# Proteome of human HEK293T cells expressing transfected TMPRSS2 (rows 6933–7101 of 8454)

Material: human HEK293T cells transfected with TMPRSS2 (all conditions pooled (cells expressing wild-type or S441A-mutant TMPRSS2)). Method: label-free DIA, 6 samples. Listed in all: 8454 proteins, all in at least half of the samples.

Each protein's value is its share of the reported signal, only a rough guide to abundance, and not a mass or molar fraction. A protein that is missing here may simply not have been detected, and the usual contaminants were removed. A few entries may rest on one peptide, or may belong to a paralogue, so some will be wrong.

| rank | gene | description | share (ppm) |
| --- | --- | --- | --- |
| 6933 | FOXP2 | Forkhead box protein P2 | 6.4 |
| 6934 | RAPGEF1 | Rap guanine nucleotide exchange factor 1 | 6.4 |
| 6935 | NEIL3 | Endonuclease 8-like 3 | 6.4 |
| 6936 | ZNF738 | Zinc finger protein 738 | 6.4 |
| 6937 | NMNAT3 | Nicotinamide/nicotinic acid mononucleotide adenylyltransferase 3 | 6.4 |
| 6938 | DUSP22 | Dual specificity protein phosphatase 22 | 6.4 |
| 6939 | SASH1 | SAM and SH3 domain-containing protein 1 | 6.3 |
| 6940 | HMGN1 | Non-histone chromosomal protein HMG-14 | 6.3 |
| 6941 | KIAA0930 | Uncharacterized protein KIAA0930 | 6.3 |
| 6942 | MBNL3 | Muscleblind-like protein 3 | 6.3 |
| 6943 | ROS1 | Proto-oncogene tyrosine-protein kinase ROS | 6.3 |
| 6944 | PGBD5 | PiggyBac transposable element-derived protein 5 | 6.3 |
| 6945 | CDK6 | Cyclin-dependent kinase 6 | 6.3 |
| 6946 | EPC1 | Enhancer of polycomb homolog 1 | 6.3 |
| 6947 | CHPF | Chondroitin sulfate synthase 2 | 6.3 |
| 6948 | PAM | Peptidyl-glycine alpha-amidating monooxygenase | 6.3 |
| 6949 | RBM4B | RNA-binding protein 4B | 6.3 |
| 6950 | SFT2D3 | Vesicle transport protein SFT2C | 6.3 |
| 6951 | VMP1 | Vacuole membrane protein 1 | 6.3 |
| 6952 | METTL18 | Histidine protein methyltransferase 1 homolog | 6.3 |
| 6953 | UBXN2B | UBX domain-containing protein 2B | 6.3 |
| 6954 | RAB5IF | GEL complex subunit OPTI | 6.3 |
| 6955 | CACUL1 | CDK2-associated and cullin domain-containing protein 1 | 6.3 |
| 6956 | ZNHIT1 | Zinc finger HIT domain-containing protein 1 | 6.3 |
| 6957 | DGCR6L | Protein DGCR6L | 6.3 |
| 6958 | SLC35C2 | Solute carrier family 35 member C2 | 6.3 |
| 6959 | MUL1 | Mitochondrial ubiquitin ligase activator of NFKB 1 | 6.3 |
| 6960 | COLEC12 | Collectin-12 | 6.3 |
| 6961 | SNX3 | Sorting nexin-3 | 6.3 |
| 6962 | INO80B | INO80 complex subunit B | 6.2 |
| 6963 | GDAP2 | Ganglioside-induced differentiation-associated protein 2 | 6.2 |
| 6964 | ARHGAP29 | Rho GTPase-activating protein 29 | 6.2 |
| 6965 | LRRC42 | Leucine-rich repeat-containing protein 42 | 6.2 |
| 6966 | IL17RA | Interleukin-17 receptor A | 6.2 |
| 6967 | CYBC1 | Cytochrome b-245 chaperone 1 | 6.2 |
| 6968 | SOX13 | Transcription factor SOX-13 | 6.2 |
| 6969 | GRID1 | Glutamate receptor ionotropic, delta-1 | 6.2 |
| 6970 | RAB6D/RAB6C | Ras-related protein Rab-6D | 6.2 |
| 6971 | DNAH10 | Dynein axonemal heavy chain 10 | 6.2 |
| 6972 | MAN1A1 | Mannosyl-oligosaccharide 1,2-alpha-mannosidase IA | 6.2 |
| 6973 | SNAP47 | Synaptosomal-associated protein 47 | 6.2 |
| 6974 | APBB2 | Amyloid beta precursor protein binding family B member 2 | 6.2 |
| 6975 | NHSL2 | NHS-like protein 2 | 6.2 |
| 6976 | SLC12A6 | Solute carrier family 12 member 6 | 6.2 |
| 6977 | CPAP | Centrosomal P4.1-associated protein | 6.2 |
| 6978 | ELMO1 | Engulfment and cell motility protein 1 | 6.2 |
| 6979 | ZMYM5 | Zinc finger MYM-type protein 5 | 6.2 |
| 6980 | ARHGAP44 | Rho GTPase-activating protein 44 | 6.2 |
| 6981 | RNF138 | E3 ubiquitin-protein ligase RNF138 | 6.2 |
| 6982 | WNK2 | Serine/threonine-protein kinase WNK2 | 6.2 |
| 6983 | PHYKPL | 5-phosphohydroxy-L-lysine phospho-lyase | 6.2 |
| 6984 | ZNF566 | Zinc finger protein 566 | 6.2 |
| 6985 | ZNF654 | Zinc finger protein 654 | 6.2 |
| 6986 | PIK3R1 | Phosphatidylinositol 3-kinase regulatory subunit alpha | 6.2 |
| 6987 | SEMA3C | Semaphorin-3C | 6.2 |
| 6988 | SFXN5 | Sideroflexin-5 | 6.2 |
| 6989 | ZRSR2P1/ZRSR2 | U2 small nuclear ribonucleoprotein auxiliary factor 35 kDa subunit-related protein 1 | 6.2 |
| 6990 | TNKS2 | Poly [ADP-ribose] polymerase tankyrase-2 | 6.1 |
| 6991 | SPRTN | DNA-dependent metalloprotease SPRTN | 6.1 |
| 6992 | SNAP91 | Clathrin coat assembly protein AP180 | 6.1 |
| 6993 | TUFT1 | Tuftelin | 6.1 |
| 6994 | TCEAL8 | Transcription elongation factor A protein-like 8 | 6.1 |
| 6995 | COBL | Protein cordon-bleu | 6.1 |
| 6996 | NSRP1 | Nuclear speckle splicing regulatory protein 1 | 6.1 |
| 6997 | NFATC4 | Nuclear factor of activated T-cells, cytoplasmic 4 | 6.1 |
| 6998 | MITF | Microphthalmia-associated transcription factor | 6.1 |
| 6999 | BRCA2 | Breast cancer type 2 susceptibility protein | 6.1 |
| 7000 | RPL26L1 | Ribosomal protein uL24-like | 6.1 |
| 7001 | EYA1 | Protein phosphatase EYA1 | 6.1 |
| 7002 | CCDC18 | Coiled-coil domain-containing protein 18 | 6.1 |
| 7003 | FZD6 | Frizzled-6 | 6.1 |
| 7004 | BRF1 | Transcription factor IIIB 90 kDa subunit | 6.1 |
| 7005 | LINGO1 | Leucine-rich repeat and immunoglobulin-like domain-containing nogo receptor-interacting protein 1 | 6.1 |
| 7006 | NKX2-5 | Homeobox protein Nkx-2.5 | 6.1 |
| 7007 | STK32C | Serine/threonine-protein kinase 32C | 6.1 |
| 7008 | TBC1D12 | TBC1 domain family member 12 | 6.1 |
| 7009 | TRIM4 | E3 ubiquitin-protein ligase TRIM4 | 6.1 |
| 7010 | ABCB1 | ATP-dependent translocase ABCB1 | 6.1 |
| 7011 | AMDHD2 | N-acetylglucosamine-6-phosphate deacetylase | 6.1 |
| 7012 | RPUSD4 | Pseudouridylate synthase RPUSD4, mitochondrial | 6.1 |
| 7013 | ALG9 | Alpha-1,2-mannosyltransferase ALG9 | 6.1 |
| 7014 | PEPD | Xaa-Pro dipeptidase | 6.1 |
| 7015 | AMMECR1L | AMMECR1-like protein | 6.1 |
| 7016 | SUOX | Sulfite oxidase, mitochondrial | 6.1 |
| 7017 | CDC37L1 | Hsp90 co-chaperone Cdc37-like 1 | 6.1 |
| 7018 | DAPK1 | Death-associated protein kinase 1 | 6.1 |
| 7019 | PAQR3 | Progestin and adipoQ receptor family member 3 | 6.1 |
| 7020 | UQCC6 | Ubiquinol-cytochrome c reductase complex assembly factor 6 | 6 |
| 7021 | PIGW | Glucosaminyl-phosphatidylinositol-acyltransferase PIGW | 6 |
| 7022 | TMEM67 | Meckelin | 6 |
| 7023 | HYLS1 | Centriolar and ciliogenesis-associated protein HYLS1 | 6 |
| 7024 | METTL25B | Methyltransferase-like protein 25B | 6 |
| 7025 | NPL | N-acetylneuraminate lyase | 6 |
| 7026 | MT-CO1 | Cytochrome c oxidase subunit 1 | 6 |
| 7027 | ZNF195 | Zinc finger protein 195 | 6 |
| 7028 | DBF4 | Protein DBF4 homolog A | 6 |
| 7029 | PHLPP2 | PH domain leucine-rich repeat-containing protein phosphatase 2 | 6 |
| 7030 | RAB3B | Ras-related protein Rab-3B | 6 |
| 7031 | PLEKHO2 | Pleckstrin homology domain-containing family O member 2 | 6 |
| 7032 | ALX1 | ALX homeobox protein 1 | 6 |
| 7033 | ASH1L | Histone-lysine N-methyltransferase ASH1L | 6 |
| 7034 | ADPRM | Manganese-dependent ADP-ribose/CDP-alcohol diphosphatase | 6 |
| 7035 | FTH1 | Ferritin heavy chain | 6 |
| 7036 | DENND5A | DENN domain-containing protein 5A | 6 |
| 7037 | NKIRAS1 | NF-kappa-B inhibitor-interacting Ras-like protein 1 | 6 |
| 7038 | TAF9 | Transcription initiation factor TFIID subunit 9 | 6 |
| 7039 | APBA2 | Amyloid-beta A4 precursor protein-binding family A member 2 | 6 |
| 7040 | IRS2 | Insulin receptor substrate 2 | 6 |
| 7041 | KLC3 | Kinesin light chain 3 | 6 |
| 7042 | ZUP1 | Zinc finger-containing ubiquitin peptidase 1 | 6 |
| 7043 | DNMT3B | DNA (cytosine-5)-methyltransferase 3B | 6 |
| 7044 | SPATA2L | Spermatogenesis-associated protein 2-like protein | 5.9 |
| 7045 | ELOVL4 | Very long chain fatty acid elongase 4 | 5.9 |
| 7046 | TOB1 | Protein Tob1 | 5.9 |
| 7047 | KLHDC8B | Kelch domain-containing protein 8B | 5.9 |
| 7048 | PARD3B | Partitioning defective 3 homolog B | 5.9 |
| 7049 | GORASP1 | Golgi reassembly-stacking protein 1 | 5.9 |
| 7050 | RIPOR1 | Rho family-interacting cell polarization regulator 1 | 5.9 |
| 7051 | GLI4 | Zinc finger protein GLI4 | 5.9 |
| 7052 | ICA1 | Islet cell autoantigen 1 | 5.9 |
| 7053 | NDUFB1 | NADH dehydrogenase [ubiquinone] 1 beta subcomplex subunit 1 | 5.9 |
| 7054 | ATF4 | Cyclic AMP-dependent transcription factor ATF-4 | 5.9 |
| 7055 | WASF3 | Actin-binding protein WASF3 | 5.9 |
| 7056 | FBXW8 | F-box/WD repeat-containing protein 8 | 5.9 |
| 7057 | NMRAL1 | NmrA-like family domain-containing protein 1 | 5.9 |
| 7058 | SOX12 | Transcription factor SOX-12 | 5.9 |
| 7059 | HES1 | Transcription factor HES-1 | 5.9 |
| 7060 | CCHCR1 | Coiled-coil alpha-helical rod protein 1 | 5.9 |
| 7061 | ELOVL1 | Very long chain fatty acid elongase 1 | 5.9 |
| 7062 | DSC2 | Desmocollin-2 | 5.9 |
| 7063 | SCLT1 | Sodium channel and clathrin linker 1 | 5.9 |
| 7064 | CACNA2D2 | Voltage-dependent calcium channel subunit alpha-2/delta-2 | 5.9 |
| 7065 | SHROOM3 | Protein Shroom3 | 5.9 |
| 7066 | ZNF706 | Zinc finger protein 706 | 5.9 |
| 7067 | ACAP3 | Arf-GAP with coiled-coil, ANK repeat and PH domain-containing protein 3 | 5.9 |
| 7068 | SIX4 | Homeobox protein SIX4 | 5.9 |
| 7069 | TCF12 | Transcription factor 12 | 5.9 |
| 7070 | HYKK | Hydroxylysine kinase | 5.9 |
| 7071 | PIK3C2B | Phosphatidylinositol 4-phosphate 3-kinase C2 domain-containing subunit beta | 5.8 |
| 7072 | SKI | Ski oncogene | 5.8 |
| 7073 | WWP2 | NEDD4-like E3 ubiquitin-protein ligase WWP2 | 5.8 |
| 7074 | PDLIM3 | PDZ and LIM domain protein 3 | 5.8 |
| 7075 | ZNF618 | Zinc finger protein 618 | 5.8 |
| 7076 | C3orf33 | Protein C3orf33 | 5.8 |
| 7077 | RFXANK | DNA-binding protein RFXANK | 5.8 |
| 7078 | WWC2 | Protein WWC2 | 5.8 |
| 7079 | STK35 | Serine/threonine-protein kinase 35 | 5.8 |
| 7080 | GATAD1 | GATA zinc finger domain-containing protein 1 | 5.8 |
| 7081 | FAM3C | Protein FAM3C | 5.8 |
| 7082 | ZFAND3 | AN1-type zinc finger protein 3 | 5.8 |
| 7083 | DGKQ | Diacylglycerol kinase theta | 5.8 |
| 7084 | STAT2 | Signal transducer and activator of transcription 2 | 5.8 |
| 7085 | GBA2 | Non-lysosomal glucosylceramidase | 5.8 |
| 7086 | TRIM47 | E3 ubiquitin-protein ligase TRIM47 | 5.8 |
| 7087 | GLB1L | Beta-galactosidase-1-like protein | 5.8 |
| 7088 | CSGALNACT2 | Chondroitin sulfate N-acetylgalactosaminyltransferase 2 | 5.8 |
| 7089 | PPIP5K1 | Inositol hexakisphosphate and diphosphoinositol-pentakisphosphate kinase 1 | 5.8 |
| 7090 | SYN2 | Synapsin-2 | 5.8 |
| 7091 | HAAO | 3-hydroxyanthranilate 3,4-dioxygenase | 5.8 |
| 7092 | ITGA3 | Integrin alpha-3 | 5.8 |
| 7093 | AP1S1 | AP-1 complex subunit sigma-1A | 5.8 |
| 7094 | ABHD13 | Protein ABHD13 | 5.8 |
| 7095 | ABCC10 | ATP-binding cassette sub-family C member 10 | 5.8 |
| 7096 | RIMS4 | Regulating synaptic membrane exocytosis protein 4 | 5.7 |
| 7097 | VLDLR | Very low-density lipoprotein receptor | 5.7 |
| 7098 | CTF1 | Cardiotrophin-1 | 5.7 |
| 7099 | RCOR2 | REST corepressor 2 | 5.7 |
| 7100 | CRAMP1 | Protein cramped-like | 5.7 |
| 7101 | ZDBF2 | DBF4-type zinc finger-containing protein 2 | 5.7 |